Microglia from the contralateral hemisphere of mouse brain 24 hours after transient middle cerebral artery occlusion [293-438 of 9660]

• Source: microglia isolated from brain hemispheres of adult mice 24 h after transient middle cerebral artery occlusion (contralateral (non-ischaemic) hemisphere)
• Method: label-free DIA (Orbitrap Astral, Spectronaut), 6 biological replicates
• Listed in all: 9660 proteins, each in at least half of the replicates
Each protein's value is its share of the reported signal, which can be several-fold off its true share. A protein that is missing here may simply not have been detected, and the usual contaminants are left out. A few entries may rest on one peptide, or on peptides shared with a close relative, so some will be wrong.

{"gene": "Lcn2", "accession": "P11672", "protein": "Neutrophil gelatinase-associated lipocalin", "share (ppm)": 480}
{"gene": "Rps20", "accession": "P60867", "protein": "Small ribosomal subunit protein uS10", "share (ppm)": 470}
{"gene": "Arpc4", "accession": "P59999", "protein": "Actin-related protein 2/3 complex subunit 4", "share (ppm)": 470}
{"gene": "Ngp", "accession": "O08692", "protein": "Neutrophilic granule protein", "share (ppm)": 470}
{"gene": "Ewsr1", "accession": "Q61545", "protein": "RNA-binding protein EWS", "share (ppm)": 470}
{"gene": "Elavl1", "accession": "P70372", "protein": "ELAV-like protein 1", "share (ppm)": 470}
{"gene": "Rbm14", "accession": "Q8C2Q3", "protein": "RNA-binding protein 14", "share (ppm)": 460}
{"gene": "Akr1a1", "accession": "Q9JII6", "protein": "Aldo-keto reductase family 1 member A1", "share (ppm)": 460}
{"gene": "Atp11a", "accession": "P98197", "protein": "Phospholipid-transporting ATPase IH", "share (ppm)": 460}
{"gene": "Rplp0", "accession": "P14869", "protein": "Large ribosomal subunit protein uL10", "share (ppm)": 460}
{"gene": "Snrpd3", "accession": "P62320", "protein": "Small nuclear ribonucleoprotein Sm D3", "share (ppm)": 460}
{"gene": "Etfb", "accession": "Q9DCW4", "protein": "Electron transfer flavoprotein subunit beta", "share (ppm)": 460}
{"gene": "Hint1", "accession": "P70349", "protein": "Adenosine 5'-monophosphoramidase HINT1", "share (ppm)": 450}
{"gene": "Capzb", "accession": "P47757", "protein": "F-actin-capping protein subunit beta", "share (ppm)": 450}
{"gene": "Myh9", "accession": "Q8VDD5", "protein": "Myosin-9", "share (ppm)": 450}
{"gene": "Aldh1a2", "accession": "Q62148", "protein": "Retinal dehydrogenase 2", "share (ppm)": 450}
{"gene": "Ctss", "accession": "O70370", "protein": "Cathepsin S", "share (ppm)": 450}
{"gene": "Gstm2", "accession": "P15626", "protein": "Glutathione S-transferase Mu 2", "share (ppm)": 450}
{"gene": "Trim28", "accession": "Q62318", "protein": "Transcription intermediary factor 1-beta", "share (ppm)": 440}
{"gene": "Glo1", "accession": "Q9CPU0", "protein": "Lactoylglutathione lyase", "share (ppm)": 440}
{"gene": "Dgat1", "accession": "Q9Z2A7", "protein": "Diacylglycerol O-acyltransferase 1", "share (ppm)": 440}
{"gene": "Ppp1cb", "accession": "P62141", "protein": "Serine/threonine-protein phosphatase PP1-beta catalytic subunit", "share (ppm)": 440}
{"gene": "Prdx4", "accession": "O08807", "protein": "Peroxiredoxin-4", "share (ppm)": 440}
{"gene": "Pgam1", "accession": "Q9DBJ1", "protein": "Phosphoglycerate mutase 1", "share (ppm)": 440}
{"gene": "Etfa", "accession": "Q99LC5", "protein": "Electron transfer flavoprotein subunit alpha, mitochondrial", "share (ppm)": 440}
{"gene": "Vamp3", "accession": "P63024", "protein": "Vesicle-associated membrane protein 3", "share (ppm)": 440}
{"gene": "Smarcc2", "accession": "Q6PDG5", "protein": "SWI/SNF complex subunit SMARCC2", "share (ppm)": 440}
{"gene": "Ube2n", "accession": "P61089", "protein": "Ubiquitin-conjugating enzyme E2 N", "share (ppm)": 430}
{"gene": "Pdhb", "accession": "Q9D051", "protein": "Pyruvate dehydrogenase E1 component subunit beta, mitochondrial", "share (ppm)": 430}
{"gene": "Galnt2", "accession": "Q6PB93", "protein": "Polypeptide N-acetylgalactosaminyltransferase 2", "share (ppm)": 430}
{"gene": "Ahcyl2", "accession": "Q68FL4", "protein": "Putative adenosylhomocysteinase 3", "share (ppm)": 430}
{"gene": "Atp5po", "accession": "Q9DB20", "protein": "ATP synthase peripheral stalk subunit OSCP, mitochondrial", "share (ppm)": 430}
{"gene": "Rps10", "accession": "P63325", "protein": "Small ribosomal subunit protein eS10", "share (ppm)": 430}
{"gene": "Actr2", "accession": "P61161", "protein": "Actin-related protein 2", "share (ppm)": 420}
{"gene": "Entpd1", "accession": "P55772", "protein": "Ectonucleoside triphosphate diphosphohydrolase 1", "share (ppm)": 420}
{"gene": "Eef2", "accession": "P58252", "protein": "Elongation factor 2", "share (ppm)": 420}
{"gene": "Rab14", "accession": "Q91V41", "protein": "Ras-related protein Rab-14", "share (ppm)": 420}
{"gene": "Erh", "accession": "P84089", "protein": "Enhancer of rudimentary homolog", "share (ppm)": 420}
{"gene": "Sdhb", "accession": "Q9CQA3", "protein": "Succinate dehydrogenase [ubiquinone] iron-sulfur subunit, mitochondrial", "share (ppm)": 420}
{"gene": "Snx2", "accession": "Q9CWK8", "protein": "Sorting nexin-2", "share (ppm)": 420}
{"gene": "Hnrnpa0", "accession": "Q9CX86", "protein": "Heterogeneous nuclear ribonucleoprotein A0", "share (ppm)": 410}
{"gene": "Rbm3", "accession": "O89086", "protein": "RNA-binding protein 3", "share (ppm)": 410}
{"gene": "Dpp7", "accession": "Q9ET22", "protein": "Dipeptidyl peptidase 2", "share (ppm)": 410}
{"gene": "Gpi", "accession": "P06745", "protein": "Glucose-6-phosphate isomerase", "share (ppm)": 410}
{"gene": "Actn1", "accession": "Q7TPR4", "protein": "Alpha-actinin-1", "share (ppm)": 410}
{"gene": "H1-5", "accession": "P43276", "protein": "Histone H1.5", "share (ppm)": 410}
{"gene": "Fcer1g", "accession": "P20491", "protein": "High affinity immunoglobulin epsilon receptor subunit gamma", "share (ppm)": 410}
{"gene": "Clic6", "accession": "Q8BHB9", "protein": "Chloride intracellular channel protein 6", "share (ppm)": 410}
{"gene": "Hdgf", "accession": "P51859", "protein": "Hepatoma-derived growth factor", "share (ppm)": 410}
{"gene": "Tra2b", "accession": "P62996", "protein": "Transformer-2 protein homolog beta", "share (ppm)": 400}
{"gene": "Sri", "accession": "Q6P069", "protein": "Sorcin", "share (ppm)": 400}
{"gene": "Stip1", "accession": "Q60864", "protein": "Stress-induced-phosphoprotein 1", "share (ppm)": 400}
{"gene": "Fis1", "accession": "Q9CQ92", "protein": "Mitochondrial fission 1 protein", "share (ppm)": 400}
{"gene": "Rhog", "accession": "P84096", "protein": "Rho-related GTP-binding protein RhoG", "share (ppm)": 400}
{"gene": "Lamp2", "accession": "P17047", "protein": "Lysosome-associated membrane glycoprotein 2", "share (ppm)": 390}
{"gene": "Psma5", "accession": "Q9Z2U1", "protein": "Proteasome subunit alpha type-5", "share (ppm)": 390}
{"gene": "Psmb8", "accession": "P28063", "protein": "Proteasome subunit beta type-8", "share (ppm)": 390}
{"gene": "Rbbp4", "accession": "Q60972", "protein": "Histone-binding protein RBBP4", "share (ppm)": 390}
{"gene": "Abhd12", "accession": "Q99LR1", "protein": "Lysophosphatidylserine lipase ABHD12", "share (ppm)": 380}
{"gene": "Tmed10", "accession": "Q9D1D4", "protein": "Transmembrane emp24 domain-containing protein 10", "share (ppm)": 380}
{"gene": "Pdha1", "accession": "P35486", "protein": "Pyruvate dehydrogenase E1 component subunit alpha, somatic form, mitochondrial", "share (ppm)": 380}
{"gene": "Prkcsh", "accession": "O08795", "protein": "Glucosidase 2 subunit beta", "share (ppm)": 380}
{"gene": "Ctsa", "accession": "P16675", "protein": "Lysosomal protective protein", "share (ppm)": 380}
{"gene": "Phf5a", "accession": "P83870", "protein": "PHD finger-like domain-containing protein 5A", "share (ppm)": 380}
{"gene": "Hcls1", "accession": "P49710", "protein": "Hematopoietic lineage cell-specific protein", "share (ppm)": 380}
{"gene": "Itgb2", "accession": "P11835", "protein": "Integrin beta-2", "share (ppm)": 380}
{"gene": "Pycard", "accession": "Q9EPB4", "protein": "Apoptosis-associated speck-like protein containing a CARD", "share (ppm)": 380}
{"gene": "Ndufb5", "accession": "Q9CQH3", "protein": "NADH dehydrogenase [ubiquinone] 1 beta subcomplex subunit 5, mitochondrial", "share (ppm)": 370}
{"gene": "Arpc5", "accession": "Q9CPW4", "protein": "Actin-related protein 2/3 complex subunit 5", "share (ppm)": 370}
{"gene": "Cstb", "accession": "Q62426", "protein": "Cystatin-B", "share (ppm)": 370}
{"gene": "Anxa7", "accession": "Q07076", "protein": "Annexin A7", "share (ppm)": 370}
{"gene": "Crkl", "accession": "P47941", "protein": "Crk-like protein", "share (ppm)": 370}
{"gene": "Asap1", "accession": "Q9QWY8", "protein": "Arf-GAP with SH3 domain, ANK repeat and PH domain-containing protein 1", "share (ppm)": 370}
{"gene": "Snrpg", "accession": "P62309", "protein": "Small nuclear ribonucleoprotein G", "share (ppm)": 370}
{"gene": "Lgals1", "accession": "P16045", "protein": "Galectin-1", "share (ppm)": 370}
{"gene": "Gstp1", "accession": "P19157", "protein": "Glutathione S-transferase P 1", "share (ppm)": 370}
{"gene": "Ube2l3", "accession": "P68037", "protein": "Ubiquitin-conjugating enzyme E2 L3", "share (ppm)": 370}
{"gene": "Capza2", "accession": "P47754", "protein": "F-actin-capping protein subunit alpha-2", "share (ppm)": 370}
{"gene": "Vdac3", "accession": "Q60931", "protein": "Non-selective voltage-gated ion channel VDAC3", "share (ppm)": 360}
{"gene": "Snx5", "accession": "Q9D8U8", "protein": "Sorting nexin-5", "share (ppm)": 360}
{"gene": "Psmb4", "accession": "P99026", "protein": "Proteasome subunit beta type-4", "share (ppm)": 360}
{"gene": "Uqcr10", "accession": "Q8R1I1", "protein": "Cytochrome b-c1 complex subunit 9", "share (ppm)": 360}
{"gene": "Bin2", "accession": "D3Z6Q9", "protein": "Bridging integrator 2", "share (ppm)": 360}
{"gene": "Lpcat2", "accession": "Q8BYI6", "protein": "Lysophosphatidylcholine acyltransferase 2", "share (ppm)": 360}
{"gene": "Cobll1", "accession": "Q3UMF0", "protein": "Cordon-bleu protein-like 1", "share (ppm)": 360}
{"gene": "Hspa9", "accession": "P38647", "protein": "Stress-70 protein, mitochondrial", "share (ppm)": 360}
{"gene": "Pabpc1", "accession": "P29341", "protein": "Polyadenylate-binding protein 1", "share (ppm)": 360}
{"gene": "Ezr", "accession": "P26040", "protein": "Ezrin", "share (ppm)": 360}
{"gene": "Naa15", "accession": "Q80UM3", "protein": "N-alpha-acetyltransferase 15, NatA auxiliary subunit", "share (ppm)": 360}
{"gene": "Rpl11", "accession": "Q9CXW4", "protein": "Large ribosomal subunit protein uL5", "share (ppm)": 360}
{"gene": "Acadm", "accession": "P45952", "protein": "Medium-chain specific acyl-CoA dehydrogenase, mitochondrial", "share (ppm)": 360}
{"gene": "Slc25a18", "accession": "Q9DB41", "protein": "Mitochondrial glutamate carrier 2", "share (ppm)": 360}
{"gene": "Rab8a", "accession": "P55258", "protein": "Ras-related protein Rab-8A", "share (ppm)": 360}
{"gene": "Itih2", "accession": "Q61703", "protein": "Inter-alpha-trypsin inhibitor heavy chain H2", "share (ppm)": 360}
{"gene": "P2ry12", "accession": "Q9CPV9", "protein": "P2Y purinoceptor 12", "share (ppm)": 360}
{"gene": "Gxylt1", "accession": "Q3UHH8", "protein": "Glucoside xylosyltransferase 1", "share (ppm)": 360}
{"gene": "Ccdc9", "accession": "Q8VC31", "protein": "Coiled-coil domain-containing protein 9", "share (ppm)": 360}
{"gene": "Hadha", "accession": "Q8BMS1", "protein": "Trifunctional enzyme subunit alpha, mitochondrial", "share (ppm)": 360}
{"gene": "H2bc26/H2bu2", "accession": "Q8CGP0", "protein": "Histone H2B type 3-B", "share (ppm)": 360}
{"gene": "Rab5c", "accession": "P35278", "protein": "Ras-related protein Rab-5C", "share (ppm)": 350}
{"gene": "Ptges3", "accession": "Q9R0Q7", "protein": "Prostaglandin E synthase 3", "share (ppm)": 350}
{"gene": "Psme2", "accession": "P97372", "protein": "Proteasome activator complex subunit 2", "share (ppm)": 350}
{"gene": "Dld", "accession": "O08749", "protein": "Dihydrolipoyl dehydrogenase, mitochondrial", "share (ppm)": 350}
{"gene": "Gstm1", "accession": "P10649", "protein": "Glutathione S-transferase Mu 1", "share (ppm)": 350}
{"gene": "Glud1", "accession": "P26443", "protein": "Glutamate dehydrogenase 1, mitochondrial", "share (ppm)": 350}
{"gene": "Stx7", "accession": "O70439", "protein": "Syntaxin-7", "share (ppm)": 350}
{"gene": "Eef1b", "accession": "O70251", "protein": "Elongation factor 1-beta", "share (ppm)": 350}
{"gene": "Slc25a22", "accession": "Q9D6M3", "protein": "Mitochondrial glutamate carrier 1", "share (ppm)": 350}
{"gene": "Blvrb", "accession": "Q923D2", "protein": "Flavin reductase (NADPH)", "share (ppm)": 350}
{"gene": "Plekho1", "accession": "Q9JIY0", "protein": "Pleckstrin homology domain-containing family O member 1", "share (ppm)": 350}
{"gene": "Fubp1", "accession": "Q91WJ8", "protein": "Far upstream element-binding protein 1", "share (ppm)": 350}
{"gene": "Pcbp1", "accession": "P60335", "protein": "Poly(rC)-binding protein 1", "share (ppm)": 340}
{"gene": "Rbbp7", "accession": "Q60973", "protein": "Histone-binding protein RBBP7", "share (ppm)": 340}
{"gene": "Mpo", "accession": "P11247", "protein": "Myeloperoxidase", "share (ppm)": 340}
{"gene": "Esd", "accession": "Q9R0P3", "protein": "S-formylglutathione hydrolase", "share (ppm)": 340}
{"gene": "Timm17a", "accession": "Q9Z0V8", "protein": "Mitochondrial import inner membrane translocase subunit Tim17-A", "share (ppm)": 340}
{"gene": "Ptbp3", "accession": "Q8BHD7", "protein": "Polypyrimidine tract-binding protein 3", "share (ppm)": 340}
{"gene": "Immt", "accession": "Q8CAQ8", "protein": "MICOS complex subunit Mic60", "share (ppm)": 340}
{"gene": "Ube2i", "accession": "P63280", "protein": "SUMO-conjugating enzyme UBC9", "share (ppm)": 340}
{"gene": "Magoh", "accession": "P61327", "protein": "Protein mago nashi homolog", "share (ppm)": 340}
{"gene": "Erp29", "accession": "P57759", "protein": "Endoplasmic reticulum resident protein 29", "share (ppm)": 340}
{"gene": "Nup155", "accession": "Q99P88", "protein": "Nuclear pore complex protein Nup155", "share (ppm)": 340}
{"gene": "Rtn4", "accession": "Q99P72", "protein": "Reticulon-4", "share (ppm)": 340}
{"gene": "C3", "accession": "P01027", "protein": "Complement C3", "share (ppm)": 330}
{"gene": "Cbln1", "accession": "Q9R171", "protein": "Cerebellin-1", "share (ppm)": 330}
{"gene": "Fxyd1", "accession": "Q9Z239", "protein": "Phospholemman", "share (ppm)": 330}
{"gene": "Cul5", "accession": "Q9D5V5", "protein": "Cullin-5", "share (ppm)": 330}
{"gene": "Abat", "accession": "P61922", "protein": "4-aminobutyrate aminotransferase, mitochondrial", "share (ppm)": 330}
{"gene": "Ndufa10", "accession": "Q99LC3", "protein": "NADH dehydrogenase [ubiquinone] 1 alpha subcomplex subunit 10, mitochondrial", "share (ppm)": 330}
{"gene": "Abce1", "accession": "P61222", "protein": "ATP-binding cassette sub-family E member 1", "share (ppm)": 330}
{"gene": "Rnh1", "accession": "Q91VI7", "protein": "Ribonuclease inhibitor", "share (ppm)": 330}
{"gene": "Hnrnpdl", "accession": "Q9Z130", "protein": "Heterogeneous nuclear ribonucleoprotein D-like", "share (ppm)": 330}
{"gene": "Tcerg1", "accession": "Q8CGF7", "protein": "Transcription elongation regulator 1", "share (ppm)": 330}
{"gene": "Echs1", "accession": "Q8BH95", "protein": "Enoyl-CoA hydratase, mitochondrial", "share (ppm)": 330}
{"gene": "Nipsnap2", "accession": "O55126", "protein": "Protein NipSnap homolog 2", "share (ppm)": 330}
{"gene": "Rars2", "accession": "Q3U186", "protein": "Probable arginine--tRNA ligase, mitochondrial", "share (ppm)": 330}
{"gene": "Alox5ap", "accession": "P30355", "protein": "Arachidonate 5-lipoxygenase-activating protein", "share (ppm)": 330}
{"gene": "Cep250", "accession": "Q60952", "protein": "Centrosome-associated protein CEP250", "share (ppm)": 330}
{"gene": "Atp5f1e", "accession": "P56382", "protein": "ATP synthase F(1) complex subunit epsilon, mitochondrial", "share (ppm)": 320}
{"gene": "Srrt", "accession": "Q99MR6", "protein": "Serrate RNA effector molecule homolog", "share (ppm)": 320}
{"gene": "Atad1", "accession": "Q9D5T0", "protein": "Outer mitochondrial transmembrane helix translocase", "share (ppm)": 320}
{"gene": "Gatd3", "accession": "Q9D172", "protein": "Glutamine amidotransferase-like class 1 domain-containing protein 3, mitochondrial", "share (ppm)": 320}
{"gene": "Slc3a2", "accession": "P10852", "protein": "Amino acid transporter heavy chain SLC3A2", "share (ppm)": 320}
{"gene": "Tmpo", "accession": "Q61029", "protein": "Lamina-associated polypeptide 2, isoforms beta/delta/epsilon/gamma", "share (ppm)": 320}
{"gene": "Pgrmc1", "accession": "O55022", "protein": "Membrane-associated progesterone receptor component 1", "share (ppm)": 320}
{"gene": "Upf1", "accession": "Q9EPU0", "protein": "Regulator of nonsense transcripts 1", "share (ppm)": 320}